# NUP188 – Nucleoporin NUP188 in Saccharomyces cerevisiae

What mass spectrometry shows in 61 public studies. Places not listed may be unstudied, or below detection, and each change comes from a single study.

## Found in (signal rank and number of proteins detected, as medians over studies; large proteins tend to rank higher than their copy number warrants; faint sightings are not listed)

• cultured cells  #1300 of 3600 (50 studies, middle half 970 to 1600)
• meiotic cells  #1500 of 2600 (1 study)

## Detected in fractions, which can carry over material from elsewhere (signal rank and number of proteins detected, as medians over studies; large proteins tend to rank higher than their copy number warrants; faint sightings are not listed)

• cultured cells, 6,000 g pellet  #280 of 4000 (1 study)
• cultured cells, chromatin  #300 of 4300 (2 studies, 160 to 450)
• cultured cells, ribosomes  #340 of 1900 (1 study)
• cultured cells, 3,000 g pellet  #610 of 3900 (1 study)
• cultured cells, nucleus  #640 of 3400 (1 study)
• cultured cells, vacuolar membrane  #590 of 2600 (1 study)
• cultured cells, insoluble fraction  #720 of 3200 (2 studies, 590 to 840)
• cultured cells, 1,000 g pellet  #940 of 3900 (1 study)
• cultured cells, 12,000 g pellet  #940 of 3600 (1 study)

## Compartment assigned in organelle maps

• nuclear envelope  yeast cells

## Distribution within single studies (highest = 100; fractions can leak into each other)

• fractions of cultured cells: 6,000 g pellet 100, 3,000 g pellet 50, 1,000 g pellet 27, 12,000 g pellet 19, down to cytosol 1

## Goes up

• spe1 deletion vs wild type, both under 6 h nitrogen starvation [Saccharomyces cerevisiae BY4741 yeast cells]: 1.6x (n=4)

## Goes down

• nitrogen limitation (C/N 50) vs carbon limitation [Saccharomyces cerevisiae chemostat cultures at dilution rate 0.2 per hour]: 1.3x (n=2)
• Zeocin vs untreated, in wild-type cells [chromatin fraction of alpha-factor G1-arrested Saccharomyces cerevisiae cells]: 1.9x (n=3)

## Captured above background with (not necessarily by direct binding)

• GFP-Sgt1 pull-down vs GFP alone, at 30 °C [anti-GFP pull-downs from Saccharomyces cerevisiae cells expressing GFP or GFP-Sgt1]: 2.1x (n=4)
• Mcm4-GFP pull-down vs untagged control, both untreated [GFP-trap pull-downs from Saccharomyces cerevisiae W303 cells]: 3.4x (n=4)
• ALFA-tagged Lcb1 lacking transmembrane helix 1 pull-down vs untagged control pull-down [anti-ALFA pull-downs from Saccharomyces cerevisiae cells]: 2.5x (n=3)

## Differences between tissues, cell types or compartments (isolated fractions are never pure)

• pellet vs supernatant fraction, unstressed [high-speed sedimentation fractions of cross-linked lysate of Saccharomyces cerevisiae cells expressing Myc-tagged Tpk3]: 10x higher (n=3)

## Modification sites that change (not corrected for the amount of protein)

• S237 phosphorylation (P52593): nitrogen starvation vs exponential growth, wild type [Saccharomyces cerevisiae wild-type cells grown in synthetic dextrose complete medium]: 1.6x lower (n=6)